Homo sapiens OTUD7B, OTU domain-containing protein 7B (entries 1 to 154 of 308)

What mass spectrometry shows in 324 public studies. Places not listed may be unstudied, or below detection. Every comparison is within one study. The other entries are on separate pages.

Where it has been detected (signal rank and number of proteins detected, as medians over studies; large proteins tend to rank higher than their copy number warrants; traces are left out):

• bone marrow mesenchymal progenitor cells [no. 480 of 3500 (1 study)]
• oral squamous cell carcinoma [no. 600 of 4600 (1 study)]
• NCI-H292 cells [no. 760 of 6000 (1 study)]
• SK-MEL-239 cells [no. 1200 of 4700 (1 study)]
• SaOS-2 cells [no. 1600 of 7000 (1 study)]
• MCF7 and T47D cells [no. 1800 of 7400 (1 study)]
• NCI-H929 cells [no. 2000 of 8500 (1 study)]
• cancer cell lines [no. 1900 of 7300 (1 study)]
• white matter [no. 1700 of 5200 (2 studies, 1500 to 2000)]
• OMM2.5 cells [no. 1500 of 3400 (1 study)]
• NCI-H1568 cells [no. 2200 of 7200 (1 study)]
• K029A cells [no. 2100 of 6300 (1 study)]
• trigeminal ganglion [no. 1300 of 2300 (1 study)]
• HCCLM3 cells [no. 2100 of 5800 (1 study)]
• D283 Med cells [no. 2700 of 9600 (1 study)]
• MD55A3 cells [no. 2500 of 7700 (1 study)]
• JJN-3 cells [no. 2600 of 8400 (1 study)]
• SK-MEL-28 cells [no. 3000 of 11000 (1 study)]
• SW1990 cells [no. 2400 of 7000 (1 study)]
• WM239A cells [no. 2500 of 7200 (1 study)]
• LM2 cells [no. 2600 of 7400 (1 study)]
• MRC-5 cells (Homo sapiens with Simian adenovirus Y25 with Severe acute respiratory syndrome coronavirus 2) [no. 2300 of 5900 (1 study)]
• brainstem [no. 1900 of 4000 (1 study)]
• foreskin fibroblasts [no. 2600 of 7200 (1 study)]
• MEL202 R625G-DEG cells [no. 2800 of 7900 (1 study)]
• head and neck squamous cell carcinoma tumor [no. 3000 of 9200 (1 study)]
• BT-549 cells [no. 2700 of 7200 (2 studies, 2200 to 3200)]
• MRC-5 cells [no. 2500 of 5900 (1 study)]
• SCaBER cells [no. 2300 of 5400 (1 study)]
• GSC456 glioblastoma stem cells [no. 2700 of 7000 (1 study)]
• urothelial cells [no. 2800 of 7500 (1 study)]
• urothelial cells (Homo sapiens with BK polyomavirus) [no. 2800 of 7500 (1 study)]
• mammary epithelial and breast cancer cell lines [no. 2100 of 4300 (1 study)]
• pancreatic cancer cells [no. 2700 of 7000 (2 studies, 2300 to 3200)]
• kidney tubular epithelial cells [no. 3200 of 9200 (1 study)]
• renal proximal tubular epithelial cells [no. 2900 of 7500 (1 study)]
• cultured breast cell line [no. 2800 of 6900 (1 study)]
• renal proximal tubular epithelial cells (Homo sapiens with BK polyomavirus) [no. 2900 of 7500 (1 study)]
• tumor [no. 2700 of 6200 (1 study)]
• NB1 cells [no. 3100 of 8300 (2 studies, 2300 to 3900)]
• ARPE-19 cells [no. 3100 of 8300 (1 study)]
• osteosarcoma cells [no. 2900 of 7100 (1 study)]
• mesenchymal stem cells [no. 2800 of 6900 (2 studies, 1800 to 3900)]
• 1BR3-hTERT cells [no. 3000 of 7400 (1 study)]
• HFFF-TERT fibroblasts (Homo sapiens with Human betaherpesvirus 5) [no. 2900 of 7000 (2 studies, 2000 to 3800)]
• SK-MEL-2 cells [no. 2800 of 6600 (1 study)]
• GAMG cells [no. 3000 of 7400 (1 study)]
• QBI-293 cells [no. 2900 of 7000 (1 study)]
• MNT-1 cells [no. 2700 of 5800 (2 studies, 2100 to 3400)]
• Huh1 cells [no. 2800 of 5900 (2 studies, 1800 to 3700)]
• MDA-MB-468 cells [no. 3000 of 6700 (3 studies, 2500 to 4500)]
• HaCaT cells [no. 3400 of 8400 (3 studies, 3300 to 4200)]
• MelJuSo cells [no. 3100 of 6700 (1 study)]
• hCMEC/D3 cells [no. 2800 of 5500 (2 studies, 1300 to 4300)]
• glioblastoma cells [no. 3200 of 7200 (3 studies, 2000 to 4000)]
• HFFF2 cells (Homo sapiens with Human betaherpesvirus 5) [no. 3100 of 6800 (1 study)]
• articular chondrocytes [no. 3200 of 7200 (1 study)]
• MDA-MB-231-LM2 cells [no. 2800 of 5600 (1 study)]
• melanoma [no. 3300 of 7400 (2 studies, 1900 to 4600)]
• cervical squamous cell carcinoma cells [no. 3100 of 6300 (1 study)]
• SK-BR-3 cells [no. 2900 of 5600 (1 study)]
• embryoid bodies [no. 3300 of 7200 (1 study)]
• aortic smooth muscle cells [no. 2800 of 5300 (1 study)]
• OPM-2 cells [no. 3500 of 8100 (1 study)]
• ovarian tumor [no. 3600 of 8100 (2 studies, 1600 to 5500)]
• A375 cells [no. 3200 of 6500 (8 studies, middle half 2800 to 3300)]
• HCT-15 cells [no. 3000 of 5900 (2 studies, 2700 to 3400)]
• fibroblasts (Homo sapiens with Murine respirovirus) [no. 3400 of 7300 (1 study)]
• LP-1 cells [no. 3600 of 8100 (1 study)]
• substantia nigra [no. 2900 of 5200 (1 study)]
• glioma stem cells [no. 3700 of 8500 (2 studies, 3500 to 3900)]
• Hs 578T cells [no. 3000 of 5500 (1 study)]
• K562 cells [no. 3500 of 7300 (9 studies, middle half 2300 to 3700)]
• embryonic stem cells [no. 4000 of 9300 (2 studies, 3300 to 4700)]
• KBM-7 cells [no. 3600 of 7500 (1 study)]
• RKO cells [no. 3600 of 7300 (3 studies, 2400 to 3800)]
• HFFF2 cells [no. 3400 of 6700 (1 study)]
• A375R cells [no. 3200 of 5600 (1 study)]
• HaCaT cells (Homo sapiens with Human alphaherpesvirus 1) [no. 3200 of 5800 (1 study)]
• BT-20 cells [no. 3800 of 8100 (1 study)]
• A549 cells (Homo sapiens with Influenza A virus) [no. 4000 of 8800 (2 studies, 3300 to 4800)]
• HFFF-TERT fibroblasts [no. 3600 of 6900 (2 studies, 3000 to 4100)]
• prostate cancer cells [no. 3900 of 8400 (2 studies, 3100 to 4800)]
• fibroblasts [no. 3600 of 7000 (2 studies, 3300 to 3900)]
• HFFF-TERT fibroblasts (Homo sapiens with Vaccinia virus) [no. 3600 of 6900 (2 studies, 3000 to 4200)]
• endometrium [no. 2700 of 4000 (1 study)]
• MM.1S cells [no. 3800 of 7600 (2 studies, 3300 to 4300)]
• bone marrow mesenchymal stem cells [no. 3600 of 7100 (1 study)]
• osteoblasts [no. 3700 of 7100 (1 study)]
• HFFF-TERT fibroblasts (Homo sapiens with human cytomegalovirus) [no. 3300 of 5800 (1 study)]
• skeletal muscle [no. 3100 of 4900 (2 studies, 3000 to 3100)]
• hTERT RPE-1 cells [no. 3900 of 7800 (2 studies, 3700 to 4000)]
• T47D cells [no. 3400 of 5900 (3 studies, 3100 to 4000)]
• MCF-7 cells [no. 3700 of 7200 (13 studies, middle half 3300 to 3800)]
• MDA-MB-231 cells [no. 3500 of 6300 (10 studies, middle half 3000 to 4300)]
• THP-1 macrophages [no. 3700 of 7100 (1 study)]
• TIG-3 cells [no. 3600 of 6700 (1 study)]
• LX-2 cells [no. 3800 of 7300 (2 studies, 2500 to 5100)]
• HEK293T cells [no. 3800 of 7200 (19 studies, middle half 3400 to 4500)]
• Mast97 cells [no. 4200 of 8700 (1 study)]
• SH-SY5Y cells [no. 4000 of 8000 (10 studies, middle half 3600 to 4700)]
• A549 cells [no. 4000 of 7900 (11 studies, middle half 3700 to 4900)]
• DAOY cells [no. 3800 of 7000 (1 study)]
• Huh7 cells (Homo sapiens with MERS coronavirus) [no. 3800 of 6900 (1 study)]
• metastatic pancreatic ductal adenocarcinoma tumor [no. 3800 of 7000 (1 study)]
• SUM159PT cells [no. 3600 of 6400 (2 studies, 3100 to 4200)]
• NT2-D1 cells [no. 3200 of 5000 (1 study)]
• synovial membrane [no. 3800 of 7000 (1 study)]
• U-87 MG cells [no. 4100 of 7900 (2 studies, 3400 to 4800)]
• PC-3 cells [no. 3900 of 7200 (6 studies, 2700 to 4600)]
• KCNR cells [no. 4300 of 8700 (1 study)]
• A2780 cells [no. 4000 of 7600 (2 studies, 3600 to 4400)]
• U2OS cells [no. 3900 of 7000 (8 studies, middle half 3500 to 4400)]
• DU145 cells [no. 3600 of 6200 (2 studies, 3400 to 3900)]
• A549-ACE2 cells (Homo sapiens with Severe acute respiratory syndrome coronavirus 2) [no. 3700 of 6300 (1 study)]
• fibroblasts (Homo sapiens with human cytomegalovirus) [no. 3800 of 6600 (1 study)]
• HPAC cells [no. 3600 of 6100 (1 study)]
• BJ-5ta cells [no. 3700 of 6400 (1 study)]
• MAST109 cells [no. 4400 of 8700 (1 study)]
• THP-1 macrophages (Homo sapiens with Vaccinia virus) [no. 4000 of 7200 (1 study)]
• endothelial colony forming cells [no. 4300 of 8300 (1 study)]
• PSN1 cells [no. 4400 of 8900 (1 study)]
• SK-N-BE(2) cells [no. 3600 of 6000 (1 study)]
• AML cells [no. 3600 of 5700 (1 study)]
• HCT116 cells [no. 4100 of 7400 (11 studies, middle half 3600 to 4600)]
• breast tumor [no. 3300 of 4900 (1 study)]
• HEK293T cells (Homo sapiens with Severe acute respiratory syndrome coronavirus 2) [no. 3400 of 5200 (1 study)]
• SW620 cells [no. 4300 of 7900 (1 study)]
• granulosa cells [no. 3600 of 5700 (1 study)]
• giant cell tumor of bone cells [no. 4000 of 7000 (1 study)]
• 2-cell embryo [no. 3800 of 6100 (1 study)]
• NCI-H1975 cells [no. 4300 of 7900 (1 study)]
• MCF10A cells [no. 4200 of 7300 (4 studies, 2800 to 4600)]
• AsPC-1 cells [no. 4000 of 6700 (1 study)]
• hippocampus [no. 3600 of 5300 (1 study)]
• Huh7 cells [no. 4300 of 7600 (7 studies, 3200 to 5000)]
• A549-ACE2 cells [no. 3900 of 6300 (1 study)]
• organotypic epidermis [no. 4000 of 6700 (1 study)]
• induced pluripotent stem cells [no. 4400 of 7900 (4 studies, 3100 to 5100)]
• HEK293 cells [no. 4200 of 7200 (16 studies, middle half 3300 to 4700)]
• luminal progenitor cells [no. 3800 of 5800 (1 study)]
• lung [no. 4900 of 9800 (2 studies, 4700 to 5100)]
• OV81.2 cells [no. 4200 of 7200 (1 study)]
• BT-474 cells [no. 3900 of 6100 (3 studies, 3000 to 5500)]
• placenta barrier model [no. 4200 of 7000 (1 study)]
• iPSC-derived cardiomyocytes [no. 4700 of 8800 (2 studies, 1800 to 7600)]
• Caco-2 cells (Homo sapiens with Severe acute respiratory syndrome coronavirus 2) [no. 4300 of 7400 (1 study)]
• CA1 region of hippocampus [no. 3700 of 5300 (1 study)]
• prefrontal cortex [no. 4700 of 8500 (1 study)]
• A-498 cells [no. 4400 of 7400 (1 study)]
• BLM cells [no. 4500 of 7700 (1 study)]
• mesangial cells [no. 4200 of 6800 (1 study)]
• SK-MEL-147 cells [no. 4500 of 8000 (1 study)]
• germinal vesicle oocytes [no. 4000 of 6000 (1 study)]